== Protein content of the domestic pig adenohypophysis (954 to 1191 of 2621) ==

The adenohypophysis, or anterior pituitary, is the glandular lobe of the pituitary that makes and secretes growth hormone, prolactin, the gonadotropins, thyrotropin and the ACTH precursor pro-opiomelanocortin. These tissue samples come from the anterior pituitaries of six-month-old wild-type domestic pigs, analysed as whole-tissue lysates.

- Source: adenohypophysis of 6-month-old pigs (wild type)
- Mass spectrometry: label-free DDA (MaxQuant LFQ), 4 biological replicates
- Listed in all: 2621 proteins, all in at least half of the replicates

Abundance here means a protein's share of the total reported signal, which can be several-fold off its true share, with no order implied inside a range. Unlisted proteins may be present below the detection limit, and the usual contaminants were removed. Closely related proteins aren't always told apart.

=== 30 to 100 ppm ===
- ADAM10 Disintegrin and metalloproteinase domain-containing protein 10
- ALDH2 Aldehyde dehydrogenase, mitochondrial
- ATP2B1 Plasma membrane calcium-transporting ATPase 1
- ATP5ME ATP synthase F(0) complex subunit e, mitochondrial
- CAPZA1 F-actin-capping protein subunit alpha-1
- DES Desmin
- EIF2S1 Eukaryotic translation initiation factor 2 subunit 1
- F2 Prothrombin
- GALNS N-acetylgalactosamine-6-sulfatase
- HMGB2 High mobility group protein B2
- ITGB1 Integrin beta-1
- Jup Junction plakoglobin
- NAXE NAD(P)H-hydrate epimerase
- NP_001009581 Golgi resident protein GCP60
- NP_001038049 quinone oxidoreductase
- NP_001098771 COP9 signalosome complex subunit 2
- NP_001106164 beta-synuclein
- NP_001116694 alpha-N-acetylgalactosaminidase precursor
- NP_001131100 growth factor receptor-bound protein 2
- NP_001138374 proteasome subunit beta type-3
- NP_001138398 proteasome subunit beta type-6
- NP_001161122 S-adenosylmethionine synthase
- NP_001163994 ferrochelatase, mitochondrial
- NP_001172070 ornithine aminotransferase, mitochondrial
- NP_001172101 ubiquinol-cytochrome c reductase binding protein
- NP_001177126 NADH dehydrogenase
- NP_001177150 cytochrome c oxidase subunit VIa polypeptide 1
- NP_001182043 dynein light chain 1, cytoplasmic
- NP_001230414 valacyclovir hydrolase precursor
- NP_001230584 collagen alpha-2(I) chain precursor
- NP_001230620 carboxypeptidase Q precursor
- NP_001230732 nuclear migration protein nudC
- NP_001230739 chitinase domain-containing protein 1 precursor
- NP_001230773 oxygen-dependent coproporphyrinogen-III oxidase, mitochondrial
- NP_001231022 glucosamine-6-phosphate isomerase 1
- NP_001231084 lysosome membrane protein 2 precursor
- NP_001231096 mitochondrial carrier homolog 1 isoform 2
- NP_001231234 nucleolar protein 56
- NP_001231260 neurofilament light polypeptide
- NP_001231315 peptidyl-prolyl cis-trans isomerase D
- NP_001231322 ribosome maturation protein SBDS
- NP_001231396 succinate-semialdehyde dehydrogenase, mitochondrial
- NP_001231652 eukaryotic translation initiation factor 3 subunit D
- NP_001239142 delta-1-pyrroline-5-carboxylate dehydrogenase, mitochondrial
- NP_001272902 enoyl-CoA delta isomerase 1, mitochondrial
- NP_001302707 PDZ and LIM domain protein 1
- NP_001302733 splicing factor U2AF 65 kDa subunit
- NP_999098 arylsulfatase A precursor
- NP_999292 superoxide dismutase
- NP_999459 tropomodulin-3
- OAS1 2'-5'-oligoadenylate synthase 1
- OPTN Optineurin
- PCCA Propionyl-CoA carboxylase alpha chain, mitochondrial
- POR NADPH--cytochrome P450 reductase
- PPP2R2A Serine/threonine-protein phosphatase 2A 55 kDa regulatory subunit B alpha isoform
- PREP Prolyl endopeptidase
- PRKAR1A cAMP-dependent protein kinase type I-alpha regulatory subunit
- PSME2 Proteasome activator complex subunit 2
- RAB1A Ras-related protein Rab-1A
- RBM4B RNA-binding protein 4B
- RPL10 Large ribosomal subunit protein uL16
- RPL21 Large ribosomal subunit protein eL21
- RPL27 Large ribosomal subunit protein eL27
- RPL31 Large ribosomal subunit protein eL31
- RPS16 Small ribosomal subunit protein uS9
- RPS28 Small ribosomal subunit protein eS28
- SCAMP1 Secretory carrier-associated membrane protein 1
- SFXN1 Sideroflexin-1
- SLC25A6 ADP/ATP translocase 3
- SNRPA U1 small nuclear ribonucleoprotein A
- STAT3 Signal transducer and activator of transcription 3
- TES Testin
- THOP1 Thimet oligopeptidase
- UCHL3 Ubiquitin carboxyl-terminal hydrolase isozyme L3
- VTN Vitronectin
- XP_001924224 alpha-mannosidase 2C1 isoform X1
- XP_001924368 NADP-dependent malic enzyme
- XP_001925742 regulation of nuclear pre-mRNA domain-containing protein 1B isoform X2
- XP_001926112 serine/threonine-protein phosphatase 2A activator isoform X1
- XP_001927584 coatomer subunit zeta-1 isoform X2
- XP_001928284 thioredoxin-related transmembrane protein 1 isoform X1
- XP_001928349 V-type proton ATPase subunit D
- XP_001928370 tubulin alpha-4A chain
- XP_001928380 acetyl-CoA acetyltransferase, cytosolic
- XP_001928925 activator of 90 kDa heat shock protein ATPase homolog 1
- XP_001929663 septin-5 isoform X2
- XP_003121761 signal peptidase complex catalytic subunit SEC11C
- XP_003123372
- XP_003123722 transmembrane emp24 domain-containing protein 9
- XP_003123828 metallo-beta-lactamase domain-containing protein 2
- XP_003125091 N-acetyl-D-glucosamine kinase isoform X1
- XP_003125231 leucine-rich PPR motif-containing protein, mitochondrial
- XP_003125563 eukaryotic translation initiation factor 3 subunit H isoform X1
- XP_003126304 SAP domain-containing ribonucleoprotein
- XP_003126608 NADH dehydrogenase
- XP_003126654 kinesin-like protein KIF21A isoform X2
- XP_003127050 cytochrome b-c1 complex subunit Rieske, mitochondrial
- XP_003127107 heat shock protein beta-6
- XP_003127291 SUMO-activating enzyme subunit 1 isoform X1
- XP_003127573 cytosolic acyl coenzyme A thioester hydrolase isoform X1
- XP_003128108 40S ribosomal protein S8
- XP_003128111 putative hydroxypyruvate isomerase isoform X1
- XP_003134451 RNA-binding protein Raly isoform X7
- XP_003134746 V-type proton ATPase subunit F
- XP_003135126 synaptophysin
- XP_003135172 structural maintenance of chromosomes protein 1A isoform X2
- XP_003135546 isocitrate dehydrogenase
- XP_003353857 4F2 cell-surface antigen heavy chain
- XP_003354527 serrate RNA effector molecule homolog
- XP_003357017 protein RUFY3 isoform X9
- XP_003358655 profilin-2 isoform X2
- XP_003358693 retinoic acid receptor responder protein 1
- XP_003359136 transmembrane emp24 domain-containing protein 2
- XP_003480285 syntaxin-binding protein 5 isoform X3
- XP_003481707 ras-related protein Rab-21
- XP_003481845 AP-1 complex subunit gamma-1 isoform X2
- XP_003481932 basal cell adhesion molecule isoform X1
- XP_003482167 leukocyte elastase inhibitor
- XP_003482893 malignant T-cell-amplified sequence 1
- XP_003483474 vacuolar protein sorting-associated protein 29 isoform X2
- XP_003483500 splicing factor 3A subunit 1
- XP_005653559 protein unc-45 homolog A isoform X2
- XP_005653924 signal recognition particle subunit SRP68
- XP_005654439 bcl-2-associated transcription factor 1 isoform X2
- XP_005654721 cathepsin F isoform X3
- XP_005657071 phosphatidylinositol transfer protein alpha isoform isoform X1
- XP_005657393 phosphatidylinositol transfer protein beta isoform isoform X1
- XP_005659821 protein FAM98B
- XP_005660031 galectin-3 isoform X1
- XP_005660149 PC4 and SFRS1-interacting protein isoform X1
- XP_005660386 polypyrimidine tract-binding protein 3 isoform X5
- XP_005660857 isoaspartyl peptidase/L-asparaginase isoform X2
- XP_005661041 apoptosis inhibitor 5 isoform X2
- XP_005661356 calcyphosin isoform X1
- XP_005665953 40S ribosomal protein S10 isoform X1
- XP_005667717 anterior gradient protein 2 homolog isoform X1
- XP_005670078 AP-2 complex subunit mu isoform X1
- XP_005671509 structural maintenance of chromosomes protein 3
- XP_005671790 sorbin and SH3 domain-containing protein 2 isoform X21
- XP_005673383 drebrin-like protein isoform X2
- XP_005674066 translocon-associated protein subunit delta isoform X2
- XP_013834053 UDP-glucose 6-dehydrogenase
- XP_013834908 probable ATP-dependent RNA helicase DDX6 isoform X1
- XP_013835161 serum paraoxonase/arylesterase 2 isoform X1
- XP_013849355 golgin subfamily A member 2 isoform X2
- XP_013849639 atlastin-3 isoform X2
- XP_013850329 G protein-regulated inducer of neurite outgrowth 1 isoform X1
- XP_020917931 eukaryotic translation initiation factor 3 subunit F
- XP_020918834 thymocyte nuclear protein 1 isoform X2
- XP_020919227 neuronal cell adhesion molecule isoform X30
- XP_020919403 torsin-1A-interacting protein 1
- XP_020919675 heterogeneous nuclear ribonucleoprotein K isoform X1
- XP_020919794 melanoma inhibitory activity protein 3 isoform X3
- XP_020920186 aminopeptidase B
- XP_020920989 fibronectin type-III domain-containing protein 3A isoform X3
- XP_020921569 collagen alpha-1(IV) chain
- XP_020922060 L-xylulose reductase
- XP_020922136 acidic leucine-rich nuclear phosphoprotein 32 family member B
- XP_020922175 galectin-3-binding protein
- XP_020922399 protein kinase C alpha type
- XP_020922744 pyridoxine-5-phosphate oxidase isoform X1
- XP_020923218 unconventional myosin-Ic isoform X4
- XP_020923228 pre-mRNA-processing-splicing factor 8
- XP_020923891 protein transport protein Sec61 subunit alpha isoform X1
- XP_020923906 actin-related protein 2/3 complex subunit 4 isoform X2
- XP_020924904 niban-like protein 1 isoform X1
- XP_020925016 cullin-associated NEDD8-dissociated protein 2 isoform X1
- XP_020925039 transmembrane protein 43
- XP_020925933 golgin subfamily B member 1
- XP_020926049 transgelin-3
- XP_020927201 cytoplasmic dynein 1 light intermediate chain 1
- XP_020927441 lysosomal acid lipase/cholesteryl ester hydrolase isoform X2
- XP_020928793 eIF-2-alpha kinase activator GCN1
- XP_020929123 SEC23-interacting protein
- XP_020932208 ras GTPase-activating protein-binding protein 1 isoform X1
- XP_020932218 carboxymethylenebutenolidase homolog isoform X1
- XP_020932552 clathrin interactor 1 isoform X1
- XP_020932592 programmed cell death protein 6 isoform X1
- XP_020933261 tumor protein D54 isoform X1
- XP_020933514 60S ribosomal protein L17 isoform X1
- XP_020934411 glia maturation factor beta isoform X1
- XP_020934829 caldesmon isoform X8
- XP_020936417 emerin isoform X2
- XP_020937197 kinesin light chain 1 isoform X6
- XP_020937606 lamina-associated polypeptide 2 isoform X1
- XP_020938149 protein S100-B
- XP_020938240 AP-2 complex subunit alpha-2 isoform X2
- XP_020938530 EH domain-containing protein 1
- XP_020939096 hyaluronan and proteoglycan link protein 4 isoform X2
- XP_020939374 glutaryl-CoA dehydrogenase, mitochondrial isoform X2
- XP_020939474 dynamin-2 isoform X16
- XP_020939683 scaffold attachment factor B1 isoform X2
- XP_020940122 laminin subunit alpha-2
- XP_020940365 protein PRRC1
- XP_020941234 ubiquitin carboxyl-terminal hydrolase 7 isoform X1
- XP_020941324 UDP-glucuronic acid decarboxylase 1 isoform X1
- XP_020941477 mimecan isoform X1
- XP_020941497 UTP--glucose-1-phosphate uridylyltransferase isoform X1
- XP_020941837 pyridoxal-dependent decarboxylase domain-containing protein 1
- XP_020941920 procollagen-lysine,2-oxoglutarate 5-dioxygenase 3 isoform X2
- XP_020941979 transducin beta-like protein 2
- XP_020942062 vitamin K epoxide reductase complex subunit 1 isoform X2
- XP_020942250 eukaryotic peptide chain release factor GTP-binding subunit ERF3A isoform X2
- XP_020943482 neuroblastoma-amplified sequence
- XP_020943702 band 4.1-like protein 2 isoform X1
- XP_020943837 constitutive coactivator of PPAR-gamma-like protein 1 isoform X2
- XP_020943861 catenin alpha-2 isoform X4
- XP_020944648 ectonucleotide pyrophosphatase/phosphodiesterase family member 2 isoform X15
- XP_020944811 copine-3 isoform X3
- XP_020944849 elongin-C
- XP_020945578 acidic leucine-rich nuclear phosphoprotein 32 family member E isoform X1
- XP_020945724 AMP deaminase 2 isoform X1
- XP_020945990 kynurenine--oxoglutarate transaminase 3 isoform X4
- XP_020946189 GDP-L-fucose synthase isoform X1
- XP_020946699 eukaryotic translation initiation factor 3 subunit L isoform X1
- XP_020946936 plexin-B2 isoform X1
- XP_020947160 myristoylated alanine-rich C-kinase substrate
- XP_020947403 chromobox protein homolog 5
- XP_020947457 clathrin coat assembly protein AP180 isoform X17
- XP_020947526 methionine--tRNA ligase, cytoplasmic isoform X2
- XP_020947537 phosphatidylinositol 5-phosphate 4-kinase type-2 gamma
- XP_020948055 adaptin ear-binding coat-associated protein 1 isoform X2
- XP_020948917 guanine nucleotide-binding protein G(I)/G(S)/G(O) subunit gamma-12 isoform X1
- XP_020949080 mitochondrial enolase superfamily member 1 isoform X1
- XP_020950231 echinoderm microtubule-associated protein-like 2 isoform X3
- XP_020950991 TAR DNA-binding protein 43
- XP_020951579 proteasome subunit beta type-2
- XP_020951588 thyroid hormone receptor-associated protein 3
- XP_020951820 ubiquitin carboxyl-terminal hydrolase 14 isoform X2
- XP_020952791 amyloid-like protein 1 isoform X2
- XP_020953711 peptidyl-prolyl cis-trans isomerase FKBP5 isoform X1
- XP_020954051 protein NDRG2 isoform X2
- XP_020954782 pyruvate kinase PKM isoform X7
- XP_020956132 serine/threonine-protein phosphatase 2B catalytic subunit alpha isoform isoform X4
- XP_020956467 wolframin
- XP_020957414 PDZ and LIM domain protein 5 isoform X8
- XP_020957573 nidogen-2 isoform X1
- XP_020957795 isobutyryl-CoA dehydrogenase, mitochondrial isoform X3